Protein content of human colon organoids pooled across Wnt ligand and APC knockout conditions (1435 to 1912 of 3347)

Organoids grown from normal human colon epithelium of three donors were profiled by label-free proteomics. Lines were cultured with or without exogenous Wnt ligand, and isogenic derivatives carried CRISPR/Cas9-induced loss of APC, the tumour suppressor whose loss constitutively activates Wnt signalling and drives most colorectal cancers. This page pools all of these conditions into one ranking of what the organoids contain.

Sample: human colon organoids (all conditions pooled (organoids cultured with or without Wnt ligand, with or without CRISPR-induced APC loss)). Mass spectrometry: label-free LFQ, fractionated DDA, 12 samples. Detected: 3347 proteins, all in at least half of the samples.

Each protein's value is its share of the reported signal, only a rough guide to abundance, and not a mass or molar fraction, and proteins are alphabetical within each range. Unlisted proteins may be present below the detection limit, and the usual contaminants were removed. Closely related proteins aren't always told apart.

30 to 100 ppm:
Gene,Protein
AARS2,"Alanine--tRNA ligase, mitochondrial"
ABCF2,ATP-binding cassette sub-family F member 2
ABRACL,Costars family protein ABRACL
ACOT9,"Acyl-coenzyme A thioesterase 9, mitochondrial"
ACSF2,"Medium-chain acyl-CoA ligase ACSF2, mitochondrial"
ADAR,Double-stranded RNA-specific adenosine deaminase
AGR3,Anterior gradient protein 3
AKR1B1,Aldo-keto reductase family 1 member B1
AKR7A3,Aldo-keto reductase family 7 member A3
ALCAM,CD166 antigen
ANAPC1,Anaphase-promoting complex subunit 1
ANKRD17,Ankyrin repeat domain-containing protein 17
AP2M1,AP-2 complex subunit mu
APP,Amyloid-beta precursor protein
ARAP1,"Arf-GAP with Rho-GAP domain, ANK repeat and PH domain-containing protein 1"
ARF5,ADP-ribosylation factor 5
ARF6,ADP-ribosylation factor 6
ARFGEF3,Brefeldin A-inhibited guanine nucleotide-exchange protein 3
ARHGAP32,Rho GTPase-activating protein 32
ARHGAP35,Rho GTPase-activating protein 35
ARHGAP8,Rho GTPase-activating protein 8
ARHGEF1,Rho guanine nucleotide exchange factor 1
ARHGEF2,Rho guanine nucleotide exchange factor 2
ARHGEF7,Rho guanine nucleotide exchange factor 7
ARID1A,AT-rich interactive domain-containing protein 1A
ARL3,ADP-ribosylation factor-like protein 3
ARL6IP5,PRA1 family protein 3
ARRB1,Beta-arrestin-1
ATP2C1,Calcium-transporting ATPase type 2C member 1
ATP5ME,"ATP synthase F(0) complex subunit e, mitochondrial"
ATP6V0A1,V-type proton ATPase 116 kDa subunit a 1
ATP6V1C1,V-type proton ATPase subunit C 1
ATP6V1E1,V-type proton ATPase subunit E 1
B7Z5V6,Lysosomal alpha-glucosidase
BDH2,Dehydrogenase/reductase SDR family member 6
BID,BH3-interacting domain death agonist
BIN1,Myc box-dependent-interacting protein 1
BLMH,Bleomycin hydrolase
BOLA2,BolA-like protein 2
BROX,BRO1 domain-containing protein BROX
CAMSAP3,Calmodulin-regulated spectrin-associated protein 3
CANT1,Soluble calcium-activated nucleotidase 1
CAPN5,Calpain-5
CARS2,"Probable cysteine--tRNA ligase, mitochondrial"
CASP6,Caspase-6
CCDC22,Coiled-coil domain-containing protein 22
CD46,Membrane cofactor protein
CDC37,Hsp90 co-chaperone Cdc37
CDC42BPG,Serine/threonine-protein kinase MRCK gamma
CDC5L,Cell division cycle 5-like protein
CDCP1,CUB domain-containing protein 1
CDK1,Cyclin-dependent kinase 1
CDK11B/CDK11A,Cyclin-dependent kinase 11B
CEACAM1,Cell adhesion molecule CEACAM1
CEMIP,Cell migration-inducing and hyaluronan-binding protein
CES2,Cocaine esterase
CGN,Cingulin
CHCHD3,MICOS complex subunit MIC19
CHERP,Calcium homeostasis endoplasmic reticulum protein
CHMP4B,Charged multivesicular body protein 4b
CIAPIN1,Anamorsin
CIRBP,Cold-inducible RNA-binding protein
CLASP1,CLIP-associating protein 1
CLIC4,Chloride intracellular channel protein 4
CLIP1,CAP-Gly domain-containing linker protein 1
CLIP2,CAP-Gly domain-containing linker protein 2
CNNM4,Metal transporter CNNM4
COG1,Conserved oligomeric Golgi complex subunit 1
COG3,Conserved oligomeric Golgi complex subunit 3
COG4,Conserved oligomeric Golgi complex subunit 4
COG5,Conserved oligomeric Golgi complex subunit 5
COG7,Conserved oligomeric Golgi complex subunit 7
COL17A1,Collagen alpha-1(XVII) chain
COPS2,COP9 signalosome complex subunit 2
COPS5,COP9 signalosome complex subunit 5
COPS6,COP9 signalosome complex subunit 6
COPZ1,Coatomer subunit zeta-1
CORO1A,Coronin-1A
CPPED1,Serine/threonine-protein phosphatase CPPED1
CPSF7,Cleavage and polyadenylation specificity factor subunit 7
CRYL1,Lambda-crystallin homolog
CSNK1A1/CSNK1A1L,Casein kinase I isoform alpha
CSNK2B,Casein kinase II subunit beta
CSRP1,Cysteine and glycine-rich protein 1
CSTF3,Cleavage stimulation factor subunit 3
CTPS2,CTP synthase 2
CTSB,Cathepsin B
CUL4A,Cullin-4A
CUL5,Cullin-5
CYFIP2,Cytoplasmic FMR1-interacting protein 2
CYP1A1,Cytochrome P450 1A1
CYP2S1,Cytochrome P450 2S1
CYRIB,CYFIP-related Rac1 interactor B
DAD1,Dolichyl-diphosphooligosaccharide--protein glycosyltransferase subunit DAD1
DBN1,Drebrin
DBNL,Drebrin-like protein
DCAF1,DDB1- and CUL4-associated factor 1
DCPS,m7GpppX diphosphatase
DCTPP1,dCTP pyrophosphatase 1
DDX23,Probable ATP-dependent RNA helicase DDX23
DGKA,Diacylglycerol kinase alpha
DHRS4,Dehydrogenase/reductase SDR family member 4
DNAJA2,DnaJ homolog subfamily A member 2
DNAJC10,DnaJ homolog subfamily C member 10
DNPEP,Aspartyl aminopeptidase
DNPH1,5-hydroxymethyl-dUMP N-hydrolase
DOCK9,Dedicator of cytokinesis protein 9
DPM1,Dolichol-phosphate mannosyltransferase subunit 1
DPP4,Dipeptidyl peptidase 4
DPP9,Dipeptidyl peptidase 9
DTYMK,Thymidylate kinase
DUOX2,Dual oxidase 2
DYNC1LI1,Cytoplasmic dynein 1 light intermediate chain 1
DYNC1LI2,Cytoplasmic dynein 1 light intermediate chain 2
DYNLL2/DYNLL1,"Dynein light chain 2, cytoplasmic"
ECHDC1,Ethylmalonyl-CoA decarboxylase
EEF1E1,Eukaryotic translation elongation factor 1 epsilon-1
EIF2B5,Translation initiation factor eIF2B subunit epsilon
EIF3J,Eukaryotic translation initiation factor 3 subunit J
EIF4A3,Eukaryotic initiation factor 4A-III
EIF4G3,Eukaryotic translation initiation factor 4 gamma 3
EIF5,Eukaryotic translation initiation factor 5
ELAC2,Zinc phosphodiesterase ELAC protein 2
ELAVL1,ELAV-like protein 1
ELMO3,Engulfment and cell motility protein 3
EMD,Emerin
ENOPH1,Enolase-phosphatase E1
EPS15,Epidermal growth factor receptor substrate 15
EPS15L1,Epidermal growth factor receptor substrate 15-like 1
EPS8L3,Epidermal growth factor receptor kinase substrate 8-like protein 3
ERAP2,Endoplasmic reticulum aminopeptidase 2
ERBB2,Receptor tyrosine-protein kinase erbB-2
EXOC2,Exocyst complex component 2
EXOC5,Exocyst complex component 5
EXOC7,Exocyst complex component 7
F11R,Junctional adhesion molecule A
FAF1,FAS-associated factor 1
FAM162A,Protein FAM162A
FAM3C,Protein FAM3C
FAM83H,Protein FAM83H
FAM91A1,Protein FAM91A1
FAU,Ubiquitin-like FUBI-ribosomal protein eS30 fusion protein
FBL,rRNA 2'-O-methyltransferase fibrillarin
FCSK,L-fucose kinase
FHL2,Four and a half LIM domains protein 2
FKBP15,FK506-binding protein 15
FKBP1A,Peptidyl-prolyl cis-trans isomerase FKBP1A
FKBP2,Peptidyl-prolyl cis-trans isomerase FKBP2
FTL,Ferritin light chain
FUCA2,Plasma alpha-L-fucosidase
GALNT2,Polypeptide N-acetylgalactosaminyltransferase 2
GBA1,Lysosomal acid glucosylceramidase
GDI1,Rab GDP dissociation inhibitor alpha
GFUS,GDP-L-fucose synthase
GGCT,Gamma-glutamylcyclotransferase
GMPPA,Mannose-1-phosphate guanylyltransferase regulatory subunit alpha
GNL1,Guanine nucleotide-binding protein-like 1
GNPAT,Dihydroxyacetone phosphate acyltransferase
GOLGA4,Golgin subfamily A member 4
GOLM1,Golgi membrane protein 1
GRB2,Growth factor receptor-bound protein 2
GRSF1,G-rich sequence factor 1
GTF3C1,General transcription factor 3C polypeptide 1
GTPBP1,GTP-binding protein 1
H1-10,Histone H1.10
H6PD,GDH/6PGL endoplasmic bifunctional protein
HAT1,Histone acetyltransferase type B catalytic subunit
HDAC6,Protein deacetylase HDAC6
HDHD3,
HDHD5,Haloacid dehalogenase-like hydrolase domain-containing 5
HEBP1,Heme-binding protein 1
HERC4,Probable E3 ubiquitin-protein ligase HERC4
HGS,Hepatocyte growth factor-regulated tyrosine kinase substrate
HINT2,Adenosine 5'-monophosphoramidase HINT2
HMBS,Porphobilinogen deaminase
HMGCS1,"Hydroxymethylglutaryl-CoA synthase, cytoplasmic"
HOOK1,Protein Hook homolog 1
IDH3B,"Isocitrate dehydrogenase [NAD] subunit beta, mitochondrial"
IDI1,Isopentenyl-diphosphate Delta-isomerase 1
IFT25,Intraflagellar transport protein 25 homolog
INPP4B,Inositol polyphosphate 4-phosphatase type II
INPPL1,"Phosphatidylinositol 3,4,5-trisphosphate 5-phosphatase 2"
IQGAP3,Ras GTPase-activating-like protein IQGAP3
ISYNA1,Inositol-3-phosphate synthase 1
ITPA,Inosine triphosphate pyrophosphatase
KDM1A,Lysine-specific histone demethylase 1A
KIAA0319L,Dyslexia-associated protein KIAA0319-like protein
KIAA1217,Sickle tail protein homolog
KIAA2013,Uncharacterized protein KIAA2013
KIF1B,Kinesin-like protein KIF1B
KLC4,Kinesin light chain 4
KPNA3,Importin subunit alpha-4
LACTB2,Endoribonuclease LACTB2
LAMTOR3,Ragulator complex protein LAMTOR3
LDLR,Low-density lipoprotein receptor
LIG1,DNA ligase 1
LPCAT3,Lysophospholipid acyltransferase 5
LRRC1,Leucine-rich repeat-containing protein 1
LRRC40,Leucine-rich repeat-containing protein 40
LTN1,E3 ubiquitin-protein ligase listerin
LUC7L2,Putative RNA-binding protein Luc7-like 2
LXN,Latexin
LYPLA1,Acyl-protein thioesterase 1
LYPLA2,Acyl-protein thioesterase 2
M6PR,Cation-dependent mannose-6-phosphate receptor
MARK2,Serine/threonine-protein kinase MARK2
MBOAT7,Membrane-bound acylglycerophosphatidylinositol O-acyltransferase MBOAT7
MCTS1,Malignant T-cell-amplified sequence 1
MCU,"Calcium uniporter protein, mitochondrial"
MED23,Mediator of RNA polymerase II transcription subunit 23
MESD,LRP chaperone MESD
MET,Hepatocyte growth factor receptor
METAP1,Methionine aminopeptidase 1
MINK1,Misshapen-like kinase 1
MPDU1,Mannose-P-dolichol utilization defect 1 protein
MRPL1,Large ribosomal subunit protein uL1m
MRPL15,Large ribosomal subunit protein uL15m
MRPL16,Large ribosomal subunit protein uL16m
MRPL19,Large ribosomal subunit protein bL19m
MRPL21,Large ribosomal subunit protein bL21m
MRPL23,Large ribosomal subunit protein uL23m
MRPL37,Large ribosomal subunit protein mL37
MRPL38,Large ribosomal subunit protein mL38
MRPL39,Large ribosomal subunit protein mL39
MRPL4,Large ribosomal subunit protein uL4m
MRPL9,Large ribosomal subunit protein bL9m
MRPS2,Small ribosomal subunit protein uS2m
MRPS27,Small ribosomal subunit protein mS27
MRPS34,Small ribosomal subunit protein mS34
MRPS7,Small ribosomal subunit protein uS7m
MSH3,DNA mismatch repair protein Msh3
MSI2,RNA-binding protein Musashi homolog 2
MST1R,Macrophage-stimulating protein receptor
MUC13,Mucin-13
MVD,Diphosphomevalonate decarboxylase
MYDGF,Myeloid-derived growth factor
MYO5C,Unconventional myosin-Vc
NAE1,NEDD8-activating enzyme E1 regulatory subunit
NAGK,N-acetyl-D-glucosamine kinase
NAPA,Alpha-soluble NSF attachment protein
NAPG,Gamma-soluble NSF attachment protein
NAT10,RNA cytidine acetyltransferase
NBEAL1,Neurobeachin-like protein 1
NCLN,BOS complex subunit NCLN
NDUFA6,NADH dehydrogenase [ubiquinone] 1 alpha subcomplex subunit 6
NDUFB4,NADH dehydrogenase [ubiquinone] 1 beta subcomplex subunit 4
NDUFB9,NADH dehydrogenase [ubiquinone] 1 beta subcomplex subunit 9
NDUFV2,"NADH dehydrogenase [ubiquinone] flavoprotein 2, mitochondrial"
NF1,Neurofibromin
NLN,"Neurolysin, mitochondrial"
NT5DC1,5'-nucleotidase domain-containing protein 1
NUBP2,Cytosolic Fe-S cluster assembly factor NUBP2
NUP88,Nuclear pore complex protein Nup88
NUP98,Nuclear pore complex protein Nup98-Nup96
NUTF2,Nuclear transport factor 2
OCIAD1,OCIA domain-containing protein 1
OCIAD2,OCIA domain-containing protein 2
OGT,UDP-N-acetylglucosamine--peptide N-acetylglucosaminyltransferase 110 kDa subunit
PAFAH1B1,Platelet-activating factor acetylhydrolase IB subunit beta
PAK1,Serine/threonine-protein kinase PAK 1
PANK4,4'-phosphopantetheine phosphatase
PAPOLA,Poly(A) polymerase alpha
PCBD1,Pterin-4-alpha-carbinolamine dehydratase
PCYT2,Ethanolamine-phosphate cytidylyltransferase
PDCD10,Programmed cell death protein 10
PDCD11,Protein RRP5 homolog
PEX1,Peroxisomal ATPase PEX1
PFN2,Profilin
PGAM5,"Serine/threonine-protein phosphatase PGAM5, mitochondrial"
PGM3,Phosphoacetylglucosamine mutase
PGRMC2,Membrane-associated progesterone receptor component 2
PHPT1,14 kDa phosphohistidine phosphatase
PIK3CB,"Phosphatidylinositol 4,5-bisphosphate 3-kinase catalytic subunit beta isoform"
PITPNA,Phosphatidylinositol transfer protein alpha isoform
PITPNB,Phosphatidylinositol transfer protein beta isoform
PLCD3,"1-phosphatidylinositol 4,5-bisphosphate phosphodiesterase delta-3"
PLCG1,"1-phosphatidylinositol 4,5-bisphosphate phosphodiesterase gamma-1"
PLEKHA6,Pleckstrin homology domain-containing family A member 6
PLS3,Plastin-3
PMM2,Phosphomannomutase 2
PNPO,Pyridoxine-5'-phosphate oxidase
POLA1,DNA polymerase alpha catalytic subunit
POLR1C,DNA-directed RNA polymerases I and III subunit RPAC1
POLR3A,DNA-directed RNA polymerase III subunit RPC1
POP1,Ribonucleases P/MRP protein subunit POP1
PPFIA1,Liprin-alpha-1
PPM1G,Protein phosphatase 1G
PPME1,Protein phosphatase methylesterase 1
PPP1R12A,Protein phosphatase 1 regulatory subunit 12A
PPP4R3A,Serine/threonine-protein phosphatase 4 regulatory subunit 3A
PPP5C,Serine/threonine-protein phosphatase 5
PROM1,Prominin-1
PRPF40A,Pre-mRNA-processing factor 40 homolog A
PRPF6,Pre-mRNA-processing factor 6
PRPSAP2,Phosphoribosyl pyrophosphate synthase-associated protein 2
PRRC2A,Protein PRRC2A
PSMB10,Proteasome subunit beta type-10
PSMB7,Proteasome subunit beta type-7
PSMD4,26S proteasome non-ATPase regulatory subunit 4
PSMD9,26S proteasome non-ATPase regulatory subunit 9
PTBP3,Polypyrimidine tract-binding protein 3
PTPA,Serine/threonine-protein phosphatase 2A activator
PTPN6,Tyrosine-protein phosphatase non-receptor type 6
PTPRF,Receptor-type tyrosine-protein phosphatase F
PTRH2,"Peptidyl-tRNA hydrolase 2, mitochondrial"
PUM1,Pumilio homolog 1
PUS7,Pseudouridylate synthase 7 homolog
PYCR2,Pyrroline-5-carboxylate reductase 2
RAB18,Ras-related protein Rab-18
RAB3GAP1,Rab3 GTPase-activating protein catalytic subunit
RAB5B,Ras-related protein Rab-5B
RAB8A,Ras-related protein Rab-8A
RALB,Ras-related protein Ral-B
RANBP3,Ran-binding protein 3
RAP1GDS1,Rap1 GTPase-GDP dissociation stimulator 1
RCN1,Reticulocalbin-1
RHOT2,Mitochondrial Rho GTPase 2
RHPN2,Rhophilin-2
RNF40,E3 ubiquitin-protein ligase BRE1B
RPAP1,RNA polymerase II-associated protein 1
RPL36,Large ribosomal subunit protein eL36
RPL37A,Large ribosomal subunit protein eL43
RPS15,Small ribosomal subunit protein uS19
RPS21,Small ribosomal subunit protein eS21
RPS28,Small ribosomal subunit protein eS28
RPS6KA4,Ribosomal protein S6 kinase alpha-4
RTF1,RNA polymerase-associated protein RTF1 homolog
RUFY1,RUN and FYVE domain-containing protein 1
SACM1L,Phosphatidylinositol-3-phosphatase SAC1
SAE1,SUMO-activating enzyme subunit 1
SAMHD1,Deoxynucleoside triphosphate triphosphohydrolase SAMHD1
SARG,Specifically androgen-regulated gene protein
SBF1,Myotubularin-related protein 5
SBNO1,Protein strawberry notch homolog 1
SCAF8,SR-related and CTD-associated factor 8
SDCBP,Syntenin-1
SEC11A,Signal peptidase complex catalytic subunit SEC11A
SEC24A,Protein transport protein Sec24A
SEL1L,Protein sel-1 homolog 1
SF3A3,Splicing factor 3A subunit 3
SGPL1,Sphingosine-1-phosphate lyase 1
SGTA,Small glutamine-rich tetratricopeptide repeat-containing protein alpha
SH3BGRL3,SH3 domain-binding glutamic acid-rich-like protein 3
SH3GLB2,Endophilin-B2
SH3KBP1,SH3 domain-containing kinase-binding protein 1
SIAE,Sialate O-acetylesterase
SLC12A7,Solute carrier family 12 member 7
SLC1A4,Neutral amino acid transporter A
SLC25A4,ADP/ATP translocase 1
SLC27A2,Long-chain fatty acid transport protein 2
SLC67A1,Solute carrier family 67 member A1
SMARCC1,SWI/SNF complex subunit SMARCC1
SMG1,Serine/threonine-protein kinase SMG1
SMS,Spermine synthase
SNRPA,U1 small nuclear ribonucleoprotein A
SNTB1,Beta-1-syntrophin
SNX5,Sorting nexin-5
SPCS2,Signal peptidase complex subunit 2
SPINT1,Kunitz-type protease inhibitor 1
SPRYD4,SPRY domain-containing protein 4
SPTBN2,"Spectrin beta chain, non-erythrocytic 2"
SRPRB,Signal recognition particle receptor subunit beta
SRRM1,Serine/arginine repetitive matrix protein 1
SRSF3,Serine/arginine-rich splicing factor 3
SRSF6,Serine/arginine-rich splicing factor 6
SRSF7,Serine/arginine-rich splicing factor 7
STAG2,Cohesin subunit SA-2
STAT6,Signal transducer and activator of transcription 6
STAU1,Double-stranded RNA-binding protein Staufen homolog 1
STK26,Serine/threonine-protein kinase 26
STRN,Striatin
STXBP3,Syntaxin-binding protein 3
SULT1A4/SULT1A3,Sulfotransferase 1A4
SURF4,Surfeit locus protein 4
SYAP1,Synapse-associated protein 1
SYK,Tyrosine-protein kinase SYK
SYNGR2,Synaptogyrin-2
SYNJ2,Synaptojanin-2
TAOK3,Serine/threonine-protein kinase TAO3
TAP2,Antigen peptide transporter 2
TBC1D15,TBC1 domain family member 15
TCOF1,Treacle protein
TFG,Protein TFG
THADA,tRNA (32-2'-O)-methyltransferase regulator THADA
THEM6,Protein THEM6
TIMM44,Mitochondrial import inner membrane translocase subunit TIM44
TIMM50,Mitochondrial import inner membrane translocase subunit TIM50
TMCO1,Calcium load-activated calcium channel
TMED7,Transmembrane emp24 domain-containing protein 7
TMEM205,Transmembrane protein 205
TMEM214,Transmembrane protein 214
TMEM256,Transmembrane protein 256
TMEM87A,Transmembrane protein 87A
TMOD3,Tropomodulin-3
TMX1,Thioredoxin-related transmembrane protein 1
TNS4,Tensin-4
TOLLIP,Toll-interacting protein
TOMM22,Mitochondrial import receptor subunit TOM22 homolog
TOMM34,Mitochondrial import receptor subunit TOM34
TPD52L2,Tumor protein D54
TPM1,Tropomyosin alpha-1 chain
TPMT,Thiopurine S-methyltransferase
TRAPPC11,Trafficking protein particle complex subunit 11
TRAPPC8,Trafficking protein particle complex subunit 8
TRIM16/TRIM16L,Tripartite motif-containing protein 16
TRIM33,E3 ubiquitin-protein ligase TRIM33
TRIP10,Cdc42-interacting protein 4
TRIP12,E3 ubiquitin-protein ligase TRIP12
TSFM,"Elongation factor Ts, mitochondrial"
TSG101,Tumor susceptibility gene 101 protein
TSR1,Pre-rRNA-processing protein TSR1 homolog
TTC19,"Tetratricopeptide repeat protein 19, mitochondrial"
TTC38,Tetratricopeptide repeat protein 38
TUBA1A/TUBA3E,Tubulin alpha-1A chain
TUBA1C,Tubulin alpha-1C chain
TUBB6,Tubulin beta-6 chain
TUBGCP2,Gamma-tubulin complex component 2
TXLNA,Alpha-taxilin
TXNDC12,Thioredoxin domain-containing protein 12
U2AF1/U2AF1L4,Splicing factor U2AF 35 kDa subunit
UBA3,NEDD8-activating enzyme E1 catalytic subunit
UBE2D3/UBE2D2,Ubiquitin-conjugating enzyme E2 D3
UBE2M,NEDD8-conjugating enzyme Ubc12
UBE3A,Ubiquitin-protein ligase E3A
UBE3C,Ubiquitin-protein ligase E3C
UBE4A,Ubiquitin conjugation factor E4 A
UBE4B,Ubiquitin conjugation factor E4 B
UBR1,E3 ubiquitin-protein ligase UBR1
UBXN4,UBX domain-containing protein 4
UCHL3,Ubiquitin carboxyl-terminal hydrolase isozyme L3
UCHL5,Ubiquitin carboxyl-terminal hydrolase isozyme L5
UQCR10,Cytochrome b-c1 complex subunit 9
UQCRB,Cytochrome b-c1 complex subunit 7
USP8,Ubiquitin carboxyl-terminal hydrolase 8
VAC14,Protein VAC14 homolog
VASP,Vasodilator-stimulated phosphoprotein
VCPIP1,Deubiquitinating protein VCPIP1
VPS13A,Intermembrane lipid transfer protein VPS13A
VPS13D,Intermembrane lipid transfer protein VPS13D
VPS16,Vacuolar protein sorting-associated protein 16 homolog
VPS51,Vacuolar protein sorting-associated protein 51 homolog
WASF2,Actin-binding protein WASF2
WDHD1,WD repeat and HMG-box DNA-binding protein 1
WDR77,Methylosome protein WDR77
XPOT,Exportin-T
XRN1,5'-3' exoribonuclease 1
YARS2,"Tyrosine--tRNA ligase, mitochondrial"
YLPM1,YLP motif-containing protein 1
YTHDC2,3'-5' RNA helicase YTHDC2
ZMPSTE24,CAAX prenyl protease 1 homolog
ZNF207,BUB3-interacting and GLEBS motif-containing protein ZNF207

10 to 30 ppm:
Gene name,Description
AP2S1,AP-2 complex subunit sigma
AP3M1,AP-3 complex subunit mu-1
BCCIP,BRCA2 and CDKN1A-interacting protein
BTAF1,TATA-binding protein-associated factor 172
CERS2,Ceramide synthase 2
CTBP2,C-terminal-binding protein 2
EIF1,Eukaryotic translation initiation factor 1
EIF2B4,Translation initiation factor eIF2B subunit delta
EIF3K,Eukaryotic translation initiation factor 3 subunit K
EPB41,Protein 4.1
ESRP1,Epithelial splicing regulatory protein 1
HNRNPLL,Heterogeneous nuclear ribonucleoprotein L-like
HPDL,4-hydroxyphenylpyruvate dioxygenase-like protein
HSPA2,Heat shock-related 70 kDa protein 2
IMPA1,Inositol monophosphatase 1
INTS1,Integrator complex subunit 1
LAMTOR1,Ragulator complex protein LAMTOR1
MBNL1,Muscleblind-like protein 1
MPI,Mannose-6-phosphate isomerase
NCAPG,Condensin complex subunit 3
POLR1A,DNA-directed RNA polymerase I subunit RPA1
PPP3CA,Protein phosphatase 3 catalytic subunit alpha
PTER,N-acetyltaurine hydrolase
RAB25,Ras-related protein Rab-25
SFXN3,Sideroflexin-3
SRSF11,Serine/arginine-rich splicing factor 11
WDR44,WD repeat-containing protein 44